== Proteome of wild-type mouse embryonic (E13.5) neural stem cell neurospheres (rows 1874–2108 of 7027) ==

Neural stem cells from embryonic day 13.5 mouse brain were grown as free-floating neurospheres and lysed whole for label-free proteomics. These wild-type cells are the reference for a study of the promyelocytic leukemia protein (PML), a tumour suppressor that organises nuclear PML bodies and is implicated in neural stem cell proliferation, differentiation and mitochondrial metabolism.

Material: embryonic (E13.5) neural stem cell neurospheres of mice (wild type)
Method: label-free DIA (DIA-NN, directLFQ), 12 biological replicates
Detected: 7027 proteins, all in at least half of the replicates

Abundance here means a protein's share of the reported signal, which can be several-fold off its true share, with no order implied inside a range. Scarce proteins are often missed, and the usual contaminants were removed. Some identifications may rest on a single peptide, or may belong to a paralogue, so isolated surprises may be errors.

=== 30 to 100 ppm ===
Monoacylglycerol lipase ABHD6 (Abhd6)
Abl interactor 1 (Abi1)
Active breakpoint cluster region-related protein (Abr)
Isobutyryl-CoA dehydrogenase, mitochondrial (Acad8)
Lysosomal acid phosphatase (Acp2)
Alpha-actinin-1 (Actn1)
2-aminoethanethiol dioxygenase (Ado)
Aldehyde dehydrogenase family 3 member A2 (Aldh3a2)
Ankyrin-3 (Ank3/Ank2)
AP-2 complex subunit sigma (Ap2s1)
Methylthioribulose-1-phosphate dehydratase (Apip)
MICOS complex subunit Mic26 (Apoo)
Adenine phosphoribosyltransferase (Aprt)
Rho GTPase-activating protein 12 (Arhgap12)
Rho guanine nucleotide exchange factor 12 (Arhgef12)
PRA1 family protein 3 (Arl6ip5)
Armadillo repeat-containing protein 8 (Armc8)
Actin-related protein 2/3 complex subunit 5 (Arpc5)
Arf-GAP with SH3 domain, ANK repeat and PH domain-containing protein 2 (Asap2)
Astrotactin-1 (Astn1)
ATP synthase F(1) complex subunit epsilon, mitochondrial (Atp5f1e)
ATP synthase peripheral stalk subunit F6, mitochondrial (Atp5pf)
BAG family molecular chaperone regulator 5 (Bag5)
BRCA2 and CDKN1A-interacting protein (Bccip)
Basigin (Bsg)
B-TFIID TATA-box binding protein associated factor 1 (Btaf1)
Calcium/calmodulin-dependent protein kinase type II subunit beta (Camk2b)
3-oxoacyl-[acyl-carrier-protein] reductase (Cbr4)
Cystathionine beta-synthase (Cbs)
Chromobox protein homolog 8 (Cbx8)
CD63 antigen (Cd63)
Translation initiation factor eIF2 assembly protein (Cdc123)
Charged multivesicular body protein 5 (Chmp5)
Chromatin target of PRMT1 protein (Chtop)
Cap-specific mRNA (nucleoside-2'-O-)-methyltransferase 1 (Cmtr1)
COP9 signalosome complex subunit 4 (Cops4)
Copine-1 (Cpne1)
Copine-2 (Cpne2)
Oxygen-dependent coproporphyrinogen-III oxidase, mitochondrial (Cpox)
Cleavage and polyadenylation specificity factor subunit 3 (Cpsf3)
Casein kinase I isoform alpha (Csnk1a1)
Cleavage stimulation factor subunit 1 (Cstf1)
Transcriptional repressor CTCF (Ctcf)
Procathepsin L (Ctsl)
CTTNBP2 N-terminal-like protein (Cttnbp2nl)
CXXC motif containing zinc binding protein (Czib)
Aspartate--tRNA ligase, mitochondrial (Dars2)
Deoxycytidine kinase (Dck)
ATP-dependent RNA helicase DDX18 (Ddx18)
DENN domain-containing protein 5A (Dennd5a)
Dehydrogenase/reductase SDR family member 7 (Dhrs7)
DnaJ homolog subfamily C member 10 (Dnajc10)
Dolichol-phosphate mannosyltransferase subunit 1 (Dpm1)
Deoxyuridine 5'-triphosphate nucleotidohydrolase (Dut)
Dynein light chain 1, cytoplasmic (Dynll1)
Probable rRNA-processing protein EBP2 (Ebna1bp2)
3-beta-hydroxysteroid-Delta(8),Delta(7)-isomerase (Ebp)
Endothelial differentiation-related factor 1 (Edf1)
Early endosome antigen 1 (Eea1)
Eukaryotic translation initiation factor 1 (Eif1/Eif1b)
Translation initiation factor eIF2B subunit epsilon (Eif2b5)
ELAV-like protein 2 (Elavl2/Elavl4)
Engulfment and cell motility protein 1 (Elmo1)
Elongator complex protein 4 (Elp4)
ER membrane protein complex subunit 4 (Emc4)
Protein enabled homolog (Enah)
Epidermal growth factor receptor kinase substrate 8 (Eps8)
Persulfide dioxygenase ETHE1, mitochondrial (Ethe1)
Exocyst complex component 5 (Exoc5)
FAS-associated factor 2 (Faf2)
Protein FAM114A2 (Fam114a2)
Protein FAM98A (Fam98a)
Squalene synthase (Fdft1)
Pre-mRNA 3'-end-processing factor FIP1 (Fip1l1)
FK506-binding protein 15 (Fkbp15)
Protein farnesyltransferase/geranylgeranyltransferase type-1 subunit alpha (Fnta)
Alpha-ketoglutarate-dependent dioxygenase FTO (Fto)
Polypeptide N-acetylgalactosaminyltransferase 2 (Galnt2)
1,4-alpha-glucan-branching enzyme (Gbe1)
Lysophospholipase D GDPD1 (Gdpd1)
PDZ domain-containing protein GIPC1 (Gipc1)
GDP-mannose 4,6 dehydratase (Gmds)
Guanine nucleotide-binding protein G(i) subunit alpha-3 (Gnai3)
Glucosamine-6-phosphate deaminase 1 (Gnpda1)
Golgin subfamily A member 2 (Golga2)
Phospholipid hydroperoxide glutathione peroxidase GPX4 (Gpx4)
Growth factor receptor-bound protein 2 (Grb2)
Glutamate receptor 2 (Gria2)
GRIP1-associated protein 1 (Gripap1)
Metabotropic glutamate receptor 3 (Grm3)
H1 histone family, member X (H1f10)
HBS1-like protein (Hbs1l)
Holocytochrome c-type synthase (Hccs)
Porphobilinogen deaminase (Hmbs)
Heme oxygenase 2 (Hmox2)
(3R)-3-hydroxyacyl-CoA dehydrogenase (Hsd17b8)
Serine protease HTRA1 (Htra1)
Serine protease HTRA2, mitochondrial (Htra2)
Protein Red (Ik)
Integrin-linked kinase-associated serine/threonine phosphatase 2C (Ilkap)
Phosphatidylinositide phosphatase SAC2 (Inpp5f)
Integrin beta-5 (Itgb5)
LIM and senescent cell antigen-like-containing domain protein 1 (Lims1)
Leucine-rich repeats and immunoglobulin-like domains protein 1 (Lrig1)
Leucine-rich repeat-containing protein 4B (Lrrc4b)
Leucine-rich repeat-containing protein 57 (Lrrc57)
Dolichyl-diphosphooligosaccharide--protein glycosyltransferase subunit MAGT1 (Magt1)
Microtubule-associated protein RP/EB family member 2 (Mapre2)
NAD-dependent malic enzyme, mitochondrial (Me2)
Methionine aminopeptidase 2 (Metap2)
Mitofusin-1 (Mfn1)
Alpha-1,6-mannosyl-glycoprotein 2-beta-N-acetylglucosaminyltransferase (Mgat2)
Microsomal glutathione S-transferase 1 (Mgst1)
Large ribosomal subunit protein uL3m (Mrpl3)
Large ribosomal subunit protein mL39 (Mrpl39)
Large ribosomal subunit protein mL44 (Mrpl44)
Small ribosomal subunit protein uS7m (Mrps7)
Small ribosomal subunit protein uS9m (Mrps9)
Methylsterol monooxygenase 1 (Msmo1)
Mitochondrial peptide methionine sulfoxide reductase (Msra)
Phosphatidylinositol-3,5-bisphosphate 3-phosphatase MTMR2 (Mtmr2)
Mevalonate kinase (Mvk)
Unconventional myosin-IXb (Myo9b)
Condensin complex subunit 2 (Ncaph)
NADH dehydrogenase [ubiquinone] 1 beta subcomplex subunit 5, mitochondrial (Ndufb5)
NADH dehydrogenase [ubiquinone] iron-sulfur protein 8, mitochondrial (Ndufs8)
Negative elongation factor B (Nelfb)
Nischarin (Nisch)
Neuroplastin (Nptn)
Nuclear receptor-binding protein (Nrbp1)
Nucleoporin NUP188 (Nup188)
Opioid growth factor receptor (Ogfr)
Oxysterol-binding protein 1 (Osbp)
Serine/threonine-protein kinase OSR1 (Oxsr1)
Polyadenylate-binding protein 2 (Pabpn1)
Paladin (Pald1)
4'-phosphopantetheine phosphatase (Pank4)
Alpha-parvin (Parva)
Phosducin-like protein 3 (Pdcl3)
Retinal rod rhodopsin-sensitive cGMP 3',5'-cyclic phosphodiesterase subunit delta (Pde6d)
Lysine-specific demethylase PHF2 (Phf2)
PHD finger-like domain-containing protein 5A (Phf5a)
PHD finger protein 6 (Phf6)
Peroxisomal sarcosine oxidase (Pipox)
Cytoplasmic phosphatidylinositol transfer protein 1 (Pitpnc1)
Perilipin-2 (Plin2)
Plastin-3 (Pls3)
Pogo transposable element with ZNF domain (Pogz)
Polymerase delta-interacting protein 3 (Poldip3)
Amidophosphoribosyltransferase (Ppat)
Protein phosphatase 1 regulatory subunit 21 (Ppp1r21)
Serine/threonine-protein phosphatase 2A 56 kDa regulatory subunit alpha isoform (Ppp2r5a)
Palmitoyl-protein thioesterase 1 (Ppt1)
Guanine nucleotide-exchange factor SEC12 (Preb)
cAMP-dependent protein kinase type II-beta regulatory subunit (Prkar2b)
Phosphoribosyl pyrophosphate synthase-associated protein 1 (Prpsap1)
Proteasome activator complex subunit 4 (Psme4)
Transcriptional activator protein Pur-alpha (Pura)
Pseudouridylate synthase 7 homolog (Pus7)
Ester hydrolase C11orf54 homolog (Q91V76)
Rab3 GTPase-activating protein non-catalytic subunit (Rab3gap2)
DNA repair protein RAD50 (Rad50)
Rap1 GTPase-GDP dissociation stimulator 1 (Rap1gds1)
Ras GTPase-activating protein 1 (Rasa1)
Ras association domain-containing protein 2 (Rassf2)
Ribonucleoprotein PTB-binding 1 (Raver1)
RNA-binding protein 3 (Rbm3)
RNA-binding protein 4 (Rbm4/Rbm4b)
Protein RER1 (Rer1)
Replication factor C subunit 1 (Rfc1)
Mitochondrial Rho GTPase 2 (Rhot2)
E3 ubiquitin-protein ligase BRE1A (Rnf20)
E3 ubiquitin-protein ligase RNF213 (Rnf213)
Ribonuclease inhibitor (Rnh1)
Large ribosomal subunit protein P2 (Rplp2)
Small ribosomal subunit protein eS27-like (Rps27l)
Ribosomal protein S6 kinase alpha-1 (Rps6ka1)
Regulatory-associated protein of mTOR (Rptor)
RRP12-like protein (Rrp12)
Deoxynucleoside triphosphate triphosphohydrolase SAMHD1 (Samhd1)
SAM and SH3 domain-containing protein 1 (Sash1)
Secretory carrier-associated membrane protein 5 (Scamp5)
Protein transport protein Sec24A (Sec24a)
Neuronal-specific septin-3 (Septin3)
Endophilin-B1 (Sh3glb1)
Solute carrier family 12 member 4 (Slc12a4)
Mitochondrial dicarboxylate carrier (Slc25a10)
Sodium- and chloride-dependent glycine transporter 1 (Slc6a9)
Large neutral amino acids transporter small subunit 1 (Slc7a5)
SAFB-like transcription modulator (Sltm)
Serine/threonine-protein kinase SMG1 (Smg1)
Sphingomyelin phosphodiesterase 4 (Smpd4)
Synaptosomal-associated protein 47 (Snap47)
U2 small nuclear ribonucleoprotein B'' (Snrpb2)
Small nuclear ribonucleoprotein F (Snrpf)
Sorting nexin-17 (Snx17)
Mitochondrial inner membrane m-AAA protease component paraplegin (Spg7)
Squalene monooxygenase (Sqle)
Serine/arginine-rich splicing factor 10 (Srsf10)
Serine/arginine-rich splicing factor 4 (Srsf4)
Double-stranded RNA-binding protein Staufen homolog 1 (Stau1)
Serine/threonine-protein kinase 3 (Stk3/Stk4)
Stathmin (Stmn1)
Striatin-interacting protein 1 (Strip1)
Striatin-3 (Strn3)
Striatin-4 (Strn4)
Phosphatidate cytidylyltransferase, mitochondrial (Tamm41)
Tubulin-specific chaperone A (Tbca)
Tubulin-folding cofactor B (Tbcb)
Tubulin-specific chaperone D (Tbcd)
Tubulin-specific chaperone E (Tbce)
G/T mismatch-specific thymine DNA glycosylase (Tdg)
Tudor domain-containing protein 3 (Tdrd3)
Triokinase/FMN cyclase (Tkfc)
Transmembrane emp24 domain-containing protein 7 (Tmed7)
Protein O-mannosyl-transferase TMTC3 (Tmtc3)
Transportin-2 (Tnpo2)
Torsin-1A-interacting protein 2 (Tor1aip2)
tRNA (uracil-5-)-methyltransferase homolog A (Trmt2a)
Tubulin gamma-1 chain (Tubg1)
Gamma-tubulin complex component 3 (Tubgcp3)
Twinfilin-2 (Twf2)
Ubiquitin carboxyl-terminal hydrolase isozyme L3 (Uchl3)
Guanine nucleotide exchange factor VAV3 (Vav3)
Vacuolar protein sorting-associated protein 11 homolog (Vps11)
Intermembrane lipid transfer protein VPS13C (Vps13c)
Vam6/Vps39-like protein (Vps39)
Vesicle transport through interaction with t-SNAREs homolog 1B (Vti1b)
WASH complex subunit 4 (Washc4)
WD repeat and FYVE domain-containing protein 3 (Wdfy3)
WD repeat-containing protein 82 (Wdr82)
YTH domain-containing family protein 3 (Ythdf3)
Zinc finger CCCH type containing 7B (Zc3h7b)
Zinc finger Ran-binding domain-containing protein 2 (Zranb2)
Centromere/kinetochore protein zw10 homolog (Zw10)